ASNS (Asparagine synthetase [glutamine-hydrolyzing]), Bos taurus

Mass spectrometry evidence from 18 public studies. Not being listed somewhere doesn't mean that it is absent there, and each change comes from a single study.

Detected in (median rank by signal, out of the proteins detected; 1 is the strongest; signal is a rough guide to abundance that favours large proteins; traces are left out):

MDBK cells — no. 260 of 3100 (1 study)
MDBK cells (Bos taurus with Caprine alphaherpesvirus 1) — no. 310 of 3100 (1 study)
oocytes — no. 180 of 840 (1 study)
submandibular gland — no. 450 of 3100 (1 study)
granulosa cells — no. 660 of 4100 (1 study)
blastocyst — no. 500 of 2300 (1 study)
embryo — no. 520 of 1700 (1 study)
peripheral blood lymphocytes — no. 670 of 1900 (1 study)
anterior pituitary — no. 1000 of 3800 (1 study)
endometrial epithelial cells — no. 750 of 1700 (1 study)
myoblasts — no. 1500 of 4800 (1 study)
milk somatic cells — no. 1000 of 1500 (1 study)
arcuate nucleus — no. 1800 of 4300 (1 study)
4-6 cell embryo — no. 1100 of 1600 (1 study)
rumen epithelium — no. 1600 of 3000 (1 study)
kidney — no. 3600 of 5200 (1 study)

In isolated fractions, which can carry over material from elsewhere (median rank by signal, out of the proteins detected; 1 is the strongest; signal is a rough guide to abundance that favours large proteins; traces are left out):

BL20 cells, extracellular vesicles (Bos taurus with Theileria annulata) — no. 210 of 810 (1 study)

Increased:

heat inactivation after EV depletion vs no heat inactivation, in small extracellular vesicles isolated by ultracentrifugation from foetal bovine serum: 3.6× (n=3)
heat inactivation after EV depletion vs heat inactivation before EV depletion, in small extracellular vesicles isolated by ultracentrifugation from foetal bovine serum: 6.5× (n=3)
pokeweed mitogen (48 h) vs unstimulated, in BNP immune deviant cows, in peripheral blood lymphocytes of cows whose calves had bovine neonatal pancytopenia (immune deviant phenotype): 4.8× (n=2)

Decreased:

estrous cycle day 8-12 vs day 5-7, in corpus luteum of German Fleckvieh dairy cows: 1.6× (n=8)